== Elongation factor Ts, mitochondrial (LOC100192861), Zea mays ==

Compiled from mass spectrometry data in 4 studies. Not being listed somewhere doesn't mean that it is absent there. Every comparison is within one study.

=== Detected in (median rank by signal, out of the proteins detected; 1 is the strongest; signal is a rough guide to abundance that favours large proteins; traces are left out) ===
  leaf (Zea mays with Bipolaris maydis) — rank 340 of 680 (1 study)
  leaf — rank 600 of 1500 (3 studies, 470 to 720)

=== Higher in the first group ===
  leaves of drought-sensitive popcorn inbred line L61 (Zea mays var. everta); water stress vs well-watered: 1.8x (n=3)

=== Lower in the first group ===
  leaves of popcorn maize seedlings of the osmotic-tolerant inbred line 1824-2; PEG osmotic stress vs control in tolerant line: 3.2x (n=3)
  leaves of popcorn maize seedlings of the osmotic-sensitive inbred line 1877-3; PEG osmotic stress vs control in sensitive line: 7.1x (n=3)